## Mus musculus Rab39a, Ras-related protein Rab-39A

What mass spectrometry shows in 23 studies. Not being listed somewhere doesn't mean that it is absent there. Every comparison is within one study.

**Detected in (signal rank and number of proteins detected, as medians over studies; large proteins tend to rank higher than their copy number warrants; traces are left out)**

- spinal cord macrophages; #890 of 8400 (1 study)
- Purkinje cells; #880 of 2600 (1 study)
- nucleus accumbens; #920 of 1500 (1 study)
- medial prefrontal cortex; #1200 of 2400 (1 study)
- cortical neurons; #1800 of 5000 (2 studies, 710 to 3000)
- splenic red pulp macrophages; #2200 of 6400 (1 study)
- embryonic cerebral cortex; #2100 of 5300 (1 study)
- induced regulatory T cells; #1800 of 3800 (1 study)
- microglia; #2900 of 6300 (7 studies, 520 to 4000)
- olfactory bulb; #2200 of 3600 (1 study)
- B cells; #2900 of 6000 (1 study)
- cultured microglia; #3900 of 7000 (1 study)
- peritoneal macrophages; #3900 of 6800 (1 study)
- MutuDC cells; #4000 of 6400 (1 study)
- dorsal root ganglion; #4700 of 8800 (2 studies, 4600 to 4700)

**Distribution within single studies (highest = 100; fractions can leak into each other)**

- microglia 100, cultured microglia 38, BV-2 cells 2

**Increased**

- primary CD4+ T cells from mice transduced with an empty vector | CD3/CD28 activation for 24 h vs non-stimulated, empty vector | 2.5-fold (n=4)
- primary CD4+ T cells from mice transduced with an empty vector | CD3/CD28 activation for 48 h vs non-stimulated, empty vector | 6-fold (n=4)
- CD8+ T cells from wild-type mice | CD3/CD28 stimulation for 48 h vs not stimulated, Foxk1 knockout | 3-fold (n=4)

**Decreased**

- primary B cells from mouse lymph nodes, activated in culture | LPS + IL-4 stimulation vs naive | 22-fold (n=3)
- primary B cells from mouse lymph nodes | activated vs naive | quantified only in Naive (n=3)
- CD19+ B cells sorted from lymph nodes of adult C57BL/6 mice | LPS and IL-4 (24 h) vs naive | 2.1-fold (n=3)
- C2C12 mouse myotubes | T-cadherin siRNA vs control siRNA | 5.4-fold (n=4)
- CD11b-positive microglia isolated from cerebrum of mice | APP NL-G-F knock-in vs wild type, 12 months old | 1.5-fold (n=3)